# CHLRE_17g747247v5 – AAA+ ATPase domain-containing protein, Chlamydomonas reinhardtii

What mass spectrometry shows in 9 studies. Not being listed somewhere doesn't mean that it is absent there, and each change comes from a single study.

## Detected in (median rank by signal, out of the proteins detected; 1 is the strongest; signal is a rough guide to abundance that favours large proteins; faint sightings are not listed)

  cultured cells; #1500 of 4400 (6 studies, 1200 to 3400)

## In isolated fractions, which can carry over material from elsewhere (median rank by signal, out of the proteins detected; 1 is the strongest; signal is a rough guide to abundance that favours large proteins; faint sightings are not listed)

  cultured cells, extracellular vesicles; #40 of 1400 (1 study)
  cultured cells, cilia; #47 of 820 (1 study)
  cilia; #240 of 1100 (1 study)